ATP5F1B (ATP synthase subunit beta) in Cavia porcellus [H0VZD9]

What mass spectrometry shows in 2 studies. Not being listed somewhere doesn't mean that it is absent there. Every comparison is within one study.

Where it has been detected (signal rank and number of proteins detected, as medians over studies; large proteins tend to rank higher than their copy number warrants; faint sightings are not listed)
• cochlea — rank 29 of 1300 (1 study)
• retina — rank 81 of 6600 (1 study)
• sclera — rank 120 of 6100 (1 study)
• choroid — rank 160 of 6700 (1 study)